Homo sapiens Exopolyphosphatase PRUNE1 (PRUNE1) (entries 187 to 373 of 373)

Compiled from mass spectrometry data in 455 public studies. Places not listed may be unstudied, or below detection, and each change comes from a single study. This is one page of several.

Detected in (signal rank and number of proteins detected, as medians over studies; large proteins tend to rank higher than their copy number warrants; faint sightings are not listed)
  LS180 cells; #4900 of 11000 (1 study)
  AML cells; #3800 of 6600 (1 study)
  foreskin fibroblasts; #4400 of 9000 (1 study)
  CA1 region of hippocampus; #3400 of 5300 (1 study)
  cultured adipocytes; #3600 of 6000 (1 study)
  LM3 cells; #3400 of 5300 (1 study)
  melanoma; #4100 of 7400 (2 studies, 3600 to 4500)
  NCI-H929 cells; #4400 of 8500 (1 study)
  hESC-derived organoids; #4000 of 7200 (1 study)
  SKOV3-IP1 cells; #3800 of 6300 (1 study)
  colorectal tumor; #4300 of 8000 (2 studies, 3600 to 5000)
  Jurkat cells; #4000 of 7100 (10 studies, middle half 3300 to 4200)
  Huh7 cells (Homo sapiens with Severe acute respiratory syndrome coronavirus 2); #4200 of 7600 (1 study)
  UT-7 cells; #3700 of 5900 (1 study)
  BE(2)-C cells; #4100 of 7400 (1 study)
  cultured cancer cells; #4400 of 8300 (1 study)
  HEK293T cells (Homo sapiens with Severe acute respiratory syndrome coronavirus 2); #3500 of 5200 (1 study)
  trophectoderm-like cells; #4500 of 8600 (1 study)
  iPSC-derived microglia; #4000 of 6700 (2 studies, 3500 to 4500)
  NT2-D1 cells; #3400 of 4800 (1 study)
  MM.1S cells; #4000 of 6900 (4 studies, 3300 to 4800)
  pancreatic tumor; #4400 of 8200 (2 studies, 3900 to 4900)
  SET-2 cells; #3700 of 5900 (1 study)
  HMy2.C1R cells; #4300 of 7700 (1 study)
  HT-29 cells; #4700 of 9400 (2 studies, 4600 to 4900)
  GP2d cells; #3900 of 6200 (1 study)
  patient-derived tumoroids; #4000 of 6600 (1 study)
  HepG2 cells; #4400 of 8000 (10 studies, middle half 4100 to 5000)
  T-ALL cells; #4300 of 7500 (1 study)
  MIA PaCa-2 cells; #4200 of 7000 (1 study)
  DLD-1 cells; #4700 of 8900 (3 studies, 2500 to 5500)
  PNT1A cells; #3600 of 5300 (1 study)
  colorectal cancer organoids; #4000 of 6300 (2 studies, 3900 to 4100)
  LNCaP AI cells; #4100 of 6700 (1 study)
  BT-549 cells; #4300 of 7200 (2 studies, 4000 to 4500)
  leukemic stem/progenitor cells; #4400 of 7800 (1 study)
  pancreatic cancer cells; #4200 of 7000 (2 studies, 3500 to 5000)
  embryonic stem cells; #4600 of 8100 (4 studies, 3500 to 5100)
  A549 cells; #4600 of 8000 (9 studies, middle half 4400 to 4700)
  MCF10A cells; #4400 of 7400 (3 studies, 4100 to 4500)
  cervical squamous cell carcinoma cells; #4100 of 6300 (1 study)
  Caco-2 cells (Homo sapiens with Severe acute respiratory syndrome coronavirus 2); #4400 of 7400 (1 study)
  LPS141 cells; #4300 of 6600 (1 study)
  PC-3 cells; #4500 of 7500 (5 studies, 2300 to 4700)
  HaCaT cells (Homo sapiens with Human alphaherpesvirus 1); #4000 of 5800 (1 study)
  neural progenitor cells; #4500 of 7300 (3 studies, 3700 to 4700)
  colon organoids; #4600 of 7400 (1 study)
  HEL92.1.7 cells; #4000 of 5800 (1 study)
  KYSE-270 cells; #4800 of 8300 (1 study)
  THP-1 macrophages (Homo sapiens with Vaccinia virus); #4600 of 7200 (1 study)
  1321N1 cells; #5600 of 11000 (1 study)
  SW1463 cells; #5000 of 8600 (1 study)
  NCI-H2030 cells; #4300 of 6200 (1 study)
  transplanted colon organoids; #4400 of 6700 (1 study)
  jejunal enteroids; #4500 of 6700 (1 study)
  SW620 cells; #4700 of 7300 (2 studies, 4600 to 4800)
  exocrine pancreas; #4500 of 6700 (1 study)
  U2OS cells; #4700 of 7400 (7 studies, 3000 to 5600)
  OV81.2 cells; #4700 of 7200 (1 study)
  RKO cells; #4500 of 6700 (2 studies, 4100 to 4900)
  Ewing sarcoma cells; #4700 of 7300 (1 study)
  HCT116 cells; #4600 of 6900 (6 studies, 890 to 6200)
  MV4-11 cells; #4800 of 7400 (3 studies, 4700 to 5000)
  WM239A cells; #4700 of 7100 (1 study)
  fibroblasts; #4800 of 7300 (1 study)
  fibroblasts (Homo sapiens with Murine respirovirus); #4800 of 7300 (1 study)
  MAST109 cells; #5300 of 8700 (1 study)
  MDA-MB-231 cells; #5500 of 9300 (3 studies, 4000 to 5700)
  A549-hACE2 cells; #4700 of 6700 (1 study)
  KCNR cells; #5400 of 8700 (1 study)
  MEL202 R625G-DEG cells; #5100 of 7900 (1 study)
  SW480 cells; #5100 of 7900 (1 study)
  PSN1 cells; #5400 of 8900 (1 study)
  Merkel cell carcinoma xenograft tumor (Homo sapiens with Mus musculus); #6000 of 11000 (1 study)
  HFFF-TERT fibroblasts (Homo sapiens with Human betaherpesvirus 5); #5100 of 7800 (1 study)
  embryoid bodies; #5000 of 7200 (1 study)
  RC-K8 cells; #5300 of 7800 (1 study)
  NCI-H1975 cells; #5400 of 7900 (1 study)
  LS1034 cells; #5400 of 7900 (1 study)
  kidney tubular epithelial cells; #5900 of 9200 (1 study)
  HT-1080 cells; #5600 of 8200 (1 study)
  HUVEC; #5800 of 8900 (2 studies)
  PANC-1 cells; #5700 of 8600 (1 study)
  A431 cells; #5500 of 7900 (1 study)
  Mast97 cells; #5800 of 8700 (1 study)
  SNU-C5 cells (Homo sapiens with Escherichia coli); #6300 of 9100 (1 study)

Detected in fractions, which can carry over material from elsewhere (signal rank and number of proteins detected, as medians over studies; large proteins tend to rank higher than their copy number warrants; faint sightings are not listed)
  fetal cortex cerebroids, insoluble extracellular matrix fraction; #670 of 2500 (1 study)
  neuroblastoma xenograft, plasma membrane; #1200 of 4200 (1 study)
  HEK293F cells, cytoplasm; #1700 of 5700 (1 study)

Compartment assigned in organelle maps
  cytosol; U2OS cells, NCI-H727 cells, Flp-In 293 cells, HEK293 cells, SGBS adipocytes, SGBS preadipocytes, iNeurons, iPSC-CMs, CFBE41o- cells, A549 cells

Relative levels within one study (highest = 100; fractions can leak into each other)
  HCC1187 cells 100, LCC2 cells 83, MCF7 cells 81, HCC70 cells 65, down to BT-549 cells 40
  HCC1599 cells 100, HCC2157 cells 95, MDA-MB-453 cells 65, MDA-MB-468 cells 51, down to MDA-MB-231 cells 31
  embryonic stem cells 100, embryoid bodies 97, foreskin fibroblasts 57
  MN-60 cells 100, COG-LL-402h cells 99, COG-LL-319h cells 89, MOLT-14 cells 85, down to CCRF-SB cells 42
  TT cells 100, COR-L24 cells 73, KYSE-270 cells 12
  SK-N-AS cells 100, Jurkat cells 46, HEK293T cells 44, CAL-33 cells 36
  HEK293T cells 100, HCT116 cells 39, U2OS cells 33, RPE1 cells 31
  PLC/PRF/5 cells 100, HuH-1 cells 56, Hep3B cells 54, SNU-182 cells 52, down to Huh7 cells 21
  MCF7 cells 100, K562 cells 61, Jurkat cells 41, NCI-H2030 cells 39, down to SK-MEL-147 cells 17
  PLC/PRF/5 cells 100, HuH-1 cells 56, Hep3B cells 55, SNU-182 cells 52, down to Huh7 cells 21

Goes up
  human 22Rv1 prostate cancer cells vs human RWPE-1 benign prostate epithelial cells; 22Rv1 prostate cancer cells vs benign RWPE-1 cells, both in MEM: 2.7× (n=3)
  human Calu-3 cells; SARS-CoV-2 infection (24 h) vs mock: 1.6× (n=3)
  10-week cortical organoids differentiated from human induced pluripotent stem cells vs human induced pluripotent stem cells (UCLiOO017-A-1 line); cortical organoids (IDMA medium) vs undifferentiated iPSCs: 3.9× (n=3)
  10-week cortical organoids differentiated from human induced pluripotent stem cells vs human induced pluripotent stem cells (UCLiOO017-A-1 line); cortical organoids (BrainPhys medium) vs undifferentiated iPSCs: 4.4× (n=3)
  human neural stem cells differentiated in culture for 14 days vs human neural stem cells in culture; 14 days of differentiation (PBS) vs undifferentiated: 2.5× (n=3)
  human neocortex-derived neuroepithelial stem cell cultures; 120 days of differentiation vs undifferentiated stem cells: 1.6× (n=2)
  human HL-60 acute myeloid leukemia cells; venetoclax-azacitidine resistant subline vs parental: 5.1× (n=4)
  proliferative early-passage human IMR90 lung fibroblasts; serum starvation (0.01% FBS, 1 day) vs complete medium: 1.7× (n=3)
  H9 human embryonic stem cells differentiating into induced neurons by NGN2 induction; day 8 vs day 0 of neuronal differentiation: 1.3× (n=2)
  H9 human embryonic stem cells differentiating into induced neurons by NGN2 induction; day 10 vs day 0 of neuronal differentiation: 1.5× (n=2)
  H9 human embryonic stem cells differentiating into induced neurons by NGN2 induction; day 12 vs day 0 of neuronal differentiation: 1.5× (n=2)
  human iPSC-derived NGN2-induced glial-free excitatory neurons (igNeurons) differentiated from iPSCs; day 40 neurons vs undifferentiated iPSCs: 2.5× (n=3)
  human iPSC-derived cells carrying doxycycline-inducible NGN2, cultured feeder-free; day 7 of neuronal induction vs undifferentiated iPSCs: 1.8× (n=3)
  human iPSC-derived cells carrying doxycycline-inducible NGN2, cultured feeder-free; day 14 of neuronal induction vs undifferentiated iPSCs: 2.4× (n=3)
  human induced pluripotent stem cells 201B7 vs human dermal fibroblasts HDF1388 in culture; iPSC 201B7 vs parental dermal fibroblasts: 2.6× (n=3)
  human iPSC-derived cardiomyocytes; day 60 vs day 5 of maturation, wild type: 13× (n=3)
  human iPSC-derived cardiomyocytes; day 60 vs day 5 of maturation, cTnC D65A mutant: 10× (n=3)
  human KOLF2.1J iPSCs differentiated into neurons in culture; day 10 of neuronal differentiation vs undifferentiated iPSCs: 2.2× (n=5)
  human KOLF2.1J iPSCs differentiated into neurons in culture; day 14 of neuronal differentiation vs undifferentiated iPSCs: 2.9× (n=5)
  human KOLF2.1J iPSCs differentiated into neurons in culture; day 21 of neuronal differentiation vs undifferentiated iPSCs: 3.3× (n=5)
  human KOLF2.1J iPSCs differentiated into neurons in culture; day 28 of neuronal differentiation vs undifferentiated iPSCs: 3.8× (n=5)
  human jejunal enteroids derived from adult stem cells; apical-out suspension culture vs Matrigel culture, both in differentiation medium for 6 days: 2.4× (n=4)
  immortalized human KM155C25 skeletal muscle satellite cells; differentiation day 2 (48 h) vs proliferating myoblasts (day -1): 1.5× (n=3)
  immortalized human KM155C25 skeletal muscle satellite cells; differentiation day 3 (72 h) vs proliferating myoblasts (day -1): 2× (n=3)
  immortalized human KM155C25 skeletal muscle satellite cells; differentiation day 4 (96 h) vs proliferating myoblasts (day -1): 2.5× (n=3)
  liver tissue from patients with hepatocellular carcinoma; hepatocellular carcinoma tumor vs adjacent non-tumor tissue: 1.5× (n=124)
  immune cell-depleted cell pellets (tumor, hepatocyte and stromal cells) from liver tissue of patients with hepatocellular carcinoma; hepatocellular carcinoma tumor vs adjacent non-tumorous liver: 2× (n=29)
  human LNCaP prostate cancer cells vs human RWPE-1 benign prostate epithelial cells; LNCaP prostate cancer cells vs benign RWPE-1 cells, both in MEM: 1.6× (n=3)
  human LUHMES cells differentiated towards neurons in culture; day 15 of differentiation vs day 0, wild type: 4.7× (n=3)
  human MCF7 breast cancer cells; long-term estrogen-deprived (LTED) cells in their own estrogen-free medium vs parental cells in normal medium: 1.7× (n=3)
  human MCF7 breast cancer cells; tamoxifen-resistant (TAMR) cells with 4-hydroxytamoxifen vs parental cells in normal medium: 1.9× (n=3)
  human MCF7 breast cancer cells; long-term estrogen deprivation vs parental regular medium: 1.6× (n=3)
  primary human myotubes differentiated in culture from skeletal muscle myoblasts in serum-free medium; IGF1 supplementation vs none, day 5 of differentiation: 1.5× (n=4)
  primary human myotubes differentiated in culture from skeletal muscle myoblasts in serum-free medium; IGF1 supplementation vs none, day 10 of differentiation: 1.5× (n=4)
  primary human myotubes differentiated in culture from skeletal muscle myoblasts in serum-free medium; day 10 vs day 1 of differentiation, without IGF1: 1.6× (n=4)
  primary human myotubes differentiated in culture from skeletal muscle myoblasts in serum-free medium; day 10 vs day 1 of differentiation, with IGF1: 2.8× (n=4)
  human PC3 prostate cancer cells vs human RWPE-1 benign prostate epithelial cells; PC3 prostate cancer cells vs benign RWPE-1 cells, both in MEM: 1.5× (n=3)
  human ReNcell neural stem cells differentiated into neurons; day 3 vs day 0 of neuronal induction, 2D culture: 1.6× (n=2)
  human ReNcell neural stem cells differentiated into neurons; day 8 vs day 0 of neuronal induction, 2D culture: 2.1× (n=2)
  human ReNcell neural stem cells differentiated into neurons; day 18 vs day 0 of neuronal induction, 2D culture: 2× (n=2)
  human ReNcell neural stem cells differentiated into neurons; day 8 vs day 0 of neuronal induction, 3D culture: 1.5× (n=2)
  human ReNcell neural stem cells differentiated into neurons; day 18 vs day 0 of neuronal induction, 3D culture: 1.7× (n=2)
  human SH-SY5Y neuroblastoma cells; differentiation for 10 days vs undifferentiated, wild type: 1.7× (n=3)
  human U1 promonocytic cells latently infected with HIV-1; DON plus prostratin vs untreated: 1.3× (n=3)
  human U937 promonocytic cells; DON vs untreated: 1.4× (n=3)
  human U937 promonocytic cells; DON plus prostratin vs untreated: 1.4× (n=3)
  tissue-engineered human veins; reconditioning with whole blood vs decellularized: 1.7× (n=15)

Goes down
  human A1847 ovarian cancer cells; thalidomide-degrader-resistant vs parental: quantified only in parental (n=4)
  human A375 melanoma cells; CR-1-31-B (10 nM, 36 h) vs DMSO: 1.7× (n=4)
  primary B cells isolated from human peripheral blood and cultured; EBV infection (2 days) vs uninfected: 1.5× (n=3)
  primary B cells isolated from human peripheral blood and cultured; EBV infection (4 days) vs uninfected: 2.2× (n=3)
  primary B cells isolated from human peripheral blood and cultured; EBV infection (7 days) vs uninfected: 2.5× (n=3)
  primary B cells isolated from human peripheral blood and cultured; EBV infection (14 days) vs uninfected: 2.7× (n=3)
  primary B cells isolated from human peripheral blood and cultured; EBV infection (28 days) vs uninfected: 2.2× (n=3)
  human HCT-116 colon cancer cells; CB039 (24 h) vs DMSO: 1.6× (n=4)
  induced hepatocytes differentiated from human iPSCs in culture vs human induced pluripotent stem cells; induced hepatocytes vs iPSCs, both control: quantified only in iPSC control (n=5)
  human Ff-I01 iPSCs differentiated into hepatocyte-like cells in 2D culture; day 4 of differentiation vs day 0 iPSCs: 1.6× (n=2)
  human Ff-I01 iPSCs differentiated into hepatocyte-like cells in 2D culture; day 7 of differentiation vs day 0 iPSCs: 2.9× (n=3)
  human Ff-I01 iPSCs differentiated into hepatocyte-like cells in 2D culture; day 9 of differentiation vs day 0 iPSCs: 3× (n=3)
  human Ff-I01 iPSCs differentiated into hepatocyte-like cells in 2D culture; day 11 of differentiation vs day 0 iPSCs: 3.6× (n=3); this study has 3 more such comparisons
  human Jurkat T cells; activation for 6 h vs unstimulated: 1.8× (n=3)
  human PaTu-8902 pancreatic cancer cells; 500 nM brequinar (7 days) vs DMSO: 1.5× (n=3)
  laser-microdissected cells from formalin-fixed prostate tissue of a patient with signet ring cell carcinoma; signet ring carcinoma cells vs non-cancerous epithelial cells: 1.6× (n=3)
  human induced pluripotent stem cell-derived retinal pigment epithelium monolayers; 12 h after enzymatic dissociation vs undissociated monolayer: 1.4× (n=3)
  human SUM159 breast cancer cells; MZ1-resistant vs parental: 1.5× (n=4)
  PMA-differentiated human THP-1 macrophages vs human THP-1 cells; PMA-differentiated M0 macrophages vs undifferentiated THP-1 monocytes: 2× (n=3)
  human UM-Chor1 chordoma cells expressing Cas9; TBXT-inhibiting DARPin D4 vs control DARPin E3_5, both with non-targeting sgRNA: 2× (n=3)
  human UM-Chor1 chordoma cells expressing Cas9; TBXT-inhibiting DARPin D4 vs control DARPin E3_5, both with IGFBP3 knockout: 1.7× (n=3)

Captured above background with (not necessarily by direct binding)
  StcE E447D mucin pull-downs from human Capan-2 pancreatic cancer cell lysate vs human Capan-2 pancreatic cancer cell lysate; StcE E447D pull-down vs unenriched lysate: 110× (n=3)
  BioID proximity-labeling pull-downs from human Flp-In T-REx 293 cells; BirA-ADAR1 p150 vs BirA-GFP, both interferon alpha 2a treated: quantified only in p150 IFN (n=3)
  BioID proximity-labeling pull-downs from human Flp-In T-REx 293 cells; BirA-ADAR1 p150 EAA mutant vs BirA-GFP, both interferon alpha 2a treated: quantified only in p150 EAA IFN (n=3)
  streptavidin pull-downs of biotinylated proteins from human HEK293 DPP9 knockout Flp-In T-REx cells; HA-miniTurboID-DPP9 S730A pull-down vs cells without bait, both with thapsigargin: quantified only in mTB-DPP9 S730A bait (n=2)

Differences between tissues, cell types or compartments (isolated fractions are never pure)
  Homo sapiens CD4+ T cells; nucleus vs cytosol, resting cells: 7.1× lower (n=3)
  Homo sapiens CD4+ T cells; membrane/organelle fraction vs cytosol, resting cells: 4.6× lower (n=3)
  Homo sapiens; foreskin fibroblasts vs H9 embryonic stem cells: 1.4× lower (n=3)
  Homo sapiens; foreskin fibroblasts vs HS980 embryonic stem cells: 1.7× lower (n=3)
  Homo sapiens HEK293F cells; nuclear fraction vs cytoplasmic fraction: quantified only in cytoplasm input (n=4)
  Homo sapiens; hSYN1::dTomato+ neurons vs SOX2::EGFP+ progenitors at day 40: 1.9× higher (n=3)
  Homo sapiens; hSYN1::dTomato+ neurons vs SOX2::EGFP+ progenitors at day 60: 1.9× higher (n=3)
  Homo sapiens; hSYN1::dTomato+ neurons vs SOX2::EGFP+ progenitors at day 90: 1.6× higher (n=3)
  Homo sapiens; hSYN1::dTomato+ neurons vs SOX2::EGFP+ progenitors at day 120: 1.7× higher (n=3)
  Homo sapiens; islets vs exocrine tissue, non-pregnant: 3.5× higher (n=6)

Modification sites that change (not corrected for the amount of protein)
  S321 phosphorylation (Q86TP1): human skin-derived mast cells cultured from skin; SCF (8 min) vs untreated: 2× lower (n=3)
  S321 phosphorylation (Q86TP1): human skin-derived mast cells cultured from skin; SCF (30 min) vs untreated: 1.6× lower (n=3)
  S321 phosphorylation (Q86TP1): human skin-derived mast cells cultured from foreskin tissue; SCF (8 min) vs untreated: 2× lower (n=3)
  S321 phosphorylation (Q86TP1): human skin-derived mast cells cultured from foreskin tissue; SCF (30 min) vs untreated: 1.6× lower (n=3)
  T410 phosphorylation (Q86TP1): washed blood platelets from healthy adult volunteers; CRP-XL (10 µg/ml, 5 min) vs resting: 1.6× lower (n=5)